# Ectonucleotide pyrophosphatase/phosphodiesterase family member 3 (ENPP3) in Bos taurus

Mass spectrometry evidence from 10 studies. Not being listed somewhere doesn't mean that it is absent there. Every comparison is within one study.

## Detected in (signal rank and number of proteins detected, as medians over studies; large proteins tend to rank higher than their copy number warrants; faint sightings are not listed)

• sour cream (microbial community with Bos taurus)  no. 90 of 400 (1 study)
• kidney  no. 360 of 5200 (1 study)
• milk (Bos mutus with Bos taurus)  no. 130 of 410 (1 study)
• milk somatic cells  no. 270 of 1500 (1 study)
• milk  no. 140 of 410 (2 studies, 110 to 170)
• cottage cheese (microbial community with Bos taurus)  no. 250 of 700 (1 study)
• yogurt (microbial community with Bos taurus)  no. 230 of 580 (1 study)
• kefir (microbial community with Bos taurus)  no. 210 of 390 (1 study)
• Brie cheese (microbial community with Bos taurus)  no. 600 of 1400 (1 study)
• rumen epithelium  no. 970 of 3000 (1 study)

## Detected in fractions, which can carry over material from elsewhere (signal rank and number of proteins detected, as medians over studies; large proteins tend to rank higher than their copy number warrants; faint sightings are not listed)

• seminal plasma, extracellular vesicles  no. 22 of 1800 (1 study)
• milk, extracellular vesicles  no. 36 of 500 (2 studies, 19 to 53)
• infant formula, extracellular vesicles  no. 87 of 480 (1 study)
• uterine fluid, extracellular vesicles  no. 180 of 1600 (2 studies, 47 to 310)